## Acinetobacter baumannii Outer membrane lipoprotein Blc (blc) [A0A059ZEG2]

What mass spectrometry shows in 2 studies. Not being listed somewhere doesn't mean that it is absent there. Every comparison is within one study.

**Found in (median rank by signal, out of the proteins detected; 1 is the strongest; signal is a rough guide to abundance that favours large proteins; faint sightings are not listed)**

cultured cells; #560 of 1800 (1 study)

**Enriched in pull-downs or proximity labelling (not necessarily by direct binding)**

1x MIC photoaffinity probe with UV vs DMSO control without probe [Acinetobacter baumannii ATCC 17978 cultures, streptavidin pull-downs after photoaffinity labelling]: 5.2-fold (n=4)
1x MIC photoaffinity probe with UV vs the same probe without UV [Acinetobacter baumannii ATCC 17978 cultures, streptavidin pull-downs after photoaffinity labelling]: 4.7-fold (n=4)